**MLLT3, Protein AF-9 in Homo sapiens**

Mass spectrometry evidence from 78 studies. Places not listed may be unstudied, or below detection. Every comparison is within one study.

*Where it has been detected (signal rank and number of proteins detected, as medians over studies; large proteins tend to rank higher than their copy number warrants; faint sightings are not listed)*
HEK293T cells: no. 3500 of 8000 (6 studies, 2200 to 5600)
A549 cells (Homo sapiens with Simian adenovirus Y25 with Severe acute respiratory syndrome coronavirus 2): no. 3200 of 6400 (1 study)
LS1034 cells: no. 3700 of 7900 (1 study)
stem cell-derived islets: no. 2900 of 4700 (1 study)
neurons: no. 3300 of 5800 (1 study)
Mast97 cells: no. 4200 of 8700 (1 study)
MAST109 cells: no. 4200 of 8700 (1 study)
double-positive cells: no. 3500 of 5800 (1 study)
D283 Med cells: no. 4500 of 9600 (1 study)
KCNR cells: no. 4600 of 8700 (1 study)
CD4+ T cells: no. 4400 of 7700 (1 study)
neural progenitor cells: no. 3900 of 5700 (1 study)
colorectal cancer organoids: no. 4100 of 6200 (1 study)
Calu-3 cells: no. 4600 of 7400 (1 study)
GP2d cells: no. 4400 of 6700 (1 study)
Flp-In T-REx 293 cells: no. 4900 of 8300 (1 study)
HT-29 cells: no. 4800 of 8000 (2 studies, 3900 to 5600)
RC-K8 cells: no. 4800 of 7800 (1 study)
DLD-1 cells: no. 4400 of 6600 (3 studies, 1800 to 6200)
A549-ACE2 cells: no. 4300 of 6300 (1 study)
LS180 cells: no. 5700 of 11000 (1 study)
A549-hACE2 cells: no. 4500 of 6700 (1 study)
MCF7 cells: no. 5100 of 8600 (1 study)
A549-hACE2 cells (Homo sapiens with Severe acute respiratory syndrome coronavirus 2): no. 4500 of 6700 (1 study)
HCT116 cells: no. 5800 of 11000 (1 study)
SH-SY5Y cells: no. 5300 of 9000 (2 studies, 4200 to 6300)
HFFF2 cells (Homo sapiens with Human betaherpesvirus 5): no. 4600 of 6800 (1 study)
NCI-H929 cells: no. 5200 of 8500 (1 study)
Calu-3 cells (Homo sapiens with Severe acute respiratory syndrome coronavirus 2): no. 4800 of 7400 (1 study)
HEK293 cells: no. 5300 of 8400 (8 studies, middle half 5000 to 5400)
SU.86.86 cells: no. 5100 of 7900 (1 study)
A549 cells: no. 5000 of 7400 (4 studies, 3200 to 5400)
A549 cells (Homo sapiens with Influenza A virus): no. 5400 of 8600 (1 study)
VCaP cells: no. 4900 of 7100 (1 study)
medulloblastoma: no. 5400 of 8200 (1 study)
medulloblastoma tumor: no. 5500 of 8300 (1 study)
BT-20 cells: no. 5600 of 8100 (1 study)
iPSC-derived neural cells: no. 5800 of 8300 (1 study)
MDA-MB-468 cells: no. 7000 of 11000 (1 study)

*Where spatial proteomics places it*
nucleus: NCI-H1568 cells, NCI-H1975 cells, NCI-H2009 cells, Flp-In 293 cells, HEK293 cells
nucleosol: HCC827 cells, MCF7 cells

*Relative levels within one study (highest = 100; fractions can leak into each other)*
HCC70 cells 100, MCF7 cells 51, SK-BR-3 cells 33, HCC1569 cells 31, down to BT-549 cells 20
MCF7 cells 100, BT-20 cells 57, HCC1419 cells 46, CAL-51 cells 46, down to MDA-MB-157 cells 26
COG-LL-394h cells 100, ALL-SIL cells 77, BE-13 cells 71, KARPAS-45 cells 63, down to MN-60 cells 12

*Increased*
EBV infection (4 days) vs uninfected, in primary B cells isolated from human peripheral blood and cultured: 1.7x (n=3)
EBV infection (7 days) vs uninfected, in primary B cells isolated from human peripheral blood and cultured: 2.6x (n=3)
EBV infection (14 days) vs uninfected, in primary B cells isolated from human peripheral blood and cultured: 2.9x (n=3)
EBV infection (28 days) vs uninfected, in primary B cells isolated from human peripheral blood and cultured: 4.1x (n=3)
embryoid bodies vs iPSCs, in embryoid bodies differentiated from human hi12 iPSCs vs human hi12 induced pluripotent stem cells: 2.7x (n=3)
doxycycline-induced EWSR1-ERG knockdown vs untreated, in human EW-3 Ewing sarcoma cells with doxycycline-inducible EWSR1-ERG shRNA: 2.3x (n=3)
5 µM FRB44 vs untreated, in patient-derived GNS166 glioma stem cells cultured as adherent neural stem cell cultures: 2.1x (n=4)
5 µM FRB56 vs untreated, in patient-derived GNS166 glioma stem cells cultured as adherent neural stem cell cultures: 2.8x (n=4)
DMAG-17 (3 days) vs untreated, in proliferative early-passage human IMR90 lung fibroblasts: 2x (n=3)
day 3 of neuronal differentiation vs undifferentiated iPSCs, in human KOLF2.1J iPSCs differentiated into neurons in culture: 4.3x (n=5)
day 7 of neuronal differentiation vs undifferentiated iPSCs, in human KOLF2.1J iPSCs differentiated into neurons in culture: 6x (n=5)
day 10 of neuronal differentiation vs undifferentiated iPSCs, in human KOLF2.1J iPSCs differentiated into neurons in culture: 3.6x (n=5)
day 14 of neuronal differentiation vs undifferentiated iPSCs, in human KOLF2.1J iPSCs differentiated into neurons in culture: 3.1x (n=5); this study has 2 more such comparisons
erdafitinib-resistant vs parental, in human JMSU1 bladder cancer cells: 2.3x (n=3)
differentiation day 1 (24 h) vs proliferating myoblasts (day -1), in immortalized human KM155C25 skeletal muscle satellite cells: 2.1x (n=3)
differentiation day 2 (48 h) vs proliferating myoblasts (day -1), in immortalized human KM155C25 skeletal muscle satellite cells: 1.5x (n=3)
differentiation day 3 (72 h) vs proliferating myoblasts (day -1), in immortalized human KM155C25 skeletal muscle satellite cells: 1.4x (n=3)
differentiation day 4 (96 h) vs proliferating myoblasts (day -1), in immortalized human KM155C25 skeletal muscle satellite cells: 1.4x (n=3)
large cell neuroendocrine carcinoma vs adenocarcinoma, in early-stage non-small cell lung cancer tumours: 1.5x (n=10)
day 120 vs day 40 in hSYN1::dTomato+ neurons, in hSYN1::dTomato-positive cells FACS-sorted from telencephalic organoids grown from human H9 dual reporter stem cells: 1.9x (n=3)
5 uM brequinar (7 days) vs DMSO, in human PaTu-8902 pancreatic cancer cells: 1.5x (n=3)

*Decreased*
FBL knockdown vs scrambled control, 96 h, in cultured human cells: 1.5x (n=3)
BI03058451 (1 µM, 24 h) vs DMSO, in human HEK293 cells: 1.3x (n=3)
CC-885 (1 µM, 24 h) vs DMSO, in human HEK293 cells: 1.3x (n=3)
COX6B1 knockout vs wild type, in human HEK293 cells: 1.6x (n=3)
MG132 vs DMSO in cysteine-free medium, in human HEK293T cells: 1.7x (n=4)
narciclasine (24 h) vs DMSO, in human HMC3 microglial cells: 3x (n=3)
Torin2 (24 h) vs DMSO, in human HMC3 microglial cells: 2.2x (n=3)
iPSC 201B7 vs parental dermal fibroblasts, in human induced pluripotent stem cells 201B7 vs human dermal fibroblasts HDF1388 in culture: 2.2x (n=3)
5 uM brequinar (24 h) vs DMSO, in human PaTu-8988T pancreatic cancer cells: 1.4x (n=3)
1 nM R1881 for 28 h vs DMSO, in human VCaP prostate cancer cells after 2 days in hormone-deprived medium: 1.6x (n=3)

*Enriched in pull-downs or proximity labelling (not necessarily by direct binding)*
BirA*-ARGLU1 pull-down vs BirA* alone, both vehicle-treated, in BioID streptavidin pull-downs of BirA*-ARGLU1 from human Flp-In T-REx 293 cells vs streptavidin pull-downs of BirA* control from human Flp-In T-REx 293 cells: quantified only in ARGLU1 vehicle (n=2)
full-length RNPS1-TurboID vs NLS-TurboID control, in streptavidin pull-downs of biotinylated proteins from human HEK293 Flp-In T-REx cells expressing FLAG-TurboID constructs: quantified only in RNPS1 full-length (n=4)
BirA-RAD18 vs BirA control, both UV-exposed with biotin, in streptavidin pull-downs from human HEK-293 cells expressing AP-ubiquitin and BirA constructs: 2.9x (n=3)
H1.2 pull-down vs beads only, in Strep-tag pull-downs from human HEK293T cell lysate with recombinant H1.2 bait vs Strep-tag pull-downs from human HEK293T cell lysate with no bait protein: quantified only in H1.2 wild-type (n=3)
anti-AAK1 IP from wild-type vs AAK1 knockout cells, in anti-AAK1 immunoprecipitates from human hTERT RPE1 cells: quantified only in wild-type IP (n=4)
NS5 BioID vs negative control, in BioID proximity-labelled proteins from human T-REx HEK293 cells: 8.1x (n=4)

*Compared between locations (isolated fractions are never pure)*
nucleus vs cytosol, resting cells, in Homo sapiens CD4+ T cells: 4.3x higher (n=3)
hSYN1::dTomato+ neurons vs SOX2::EGFP+ progenitors at day 60, in Homo sapiens: 1.4x higher (n=3)

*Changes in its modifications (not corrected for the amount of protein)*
K254 acetylation (P42568): MS-275 (3 µM, 24 h) vs untreated, in human HAP1 cells: 2x higher (n=3)
K283 acetylation (P42568): MS-275 (3 µM, 24 h) vs untreated, in human HAP1 cells: 4.3x higher (n=3)
K283 acetylation (P42568): catalytically inactive HDAC2 transgene vs wild type, in human HAP1 cells: 1.7x higher (n=3)
K283 acetylation (P42568): HDAC2 knockout with catalytically inactive HDAC2 vs wild type, in human HAP1 cells: 3x higher (n=3)
K296 acetylation (P42568): MS-275 (3 µM, 24 h) vs untreated, in human HAP1 cells: 1.7x higher (n=3)
K296 acetylation (P42568): HDAC2 knockout with catalytically inactive HDAC2 vs wild type, in human HAP1 cells: 2x higher (n=3)
K324 acetylation (P42568): MS-275 (3 µM, 24 h) vs untreated, in human HAP1 cells: 1.7x higher (n=3)
S288 phosphorylation (P42568): USP7 inhibitor (4 h) vs untreated, in human retinal pigment epithelial cells: 2x higher (n=2)
S288 phosphorylation (P42568): okadaic acid vs untreated, in human retinal pigment epithelial cells: 1.3x higher (n=3)
S294 phosphorylation (P42568): 10% serum (10 min) vs untreated, in human DLD-1 cells: 4.1x lower (n=4)
S301 phosphorylation (P42568): 30 min anti-IgM stimulation vs unstimulated, both with DMSO solvent, in human BL-2 Burkitt lymphoma cells: 3.9x higher (n=2)
S301 phosphorylation (P42568): MRTX1257 (24 h) vs DMSO, in human NCI-H358 lung cancer cells: 2.1x lower (n=4)
S483 phosphorylation (P42568): MRTX1257 (72 h) vs DMSO, in human NCI-H358 lung cancer cells: 1.6x higher (n=4)
S483 phosphorylation (P42568): 500 nM HSND80 (24 h) vs DMSO, in human MDA-MB-231 breast cancer cells: 1.7x lower (n=4)
S483 phosphorylation (P42568): LB-100 (4 µM, 12 h) vs untreated, in human SW-480 colorectal adenocarcinoma cells: 1.6x lower (n=4)
Y71 phosphorylation (P42568): okadaic acid vs untreated, in human retinal pigment epithelial cells: 1.4x lower (n=3)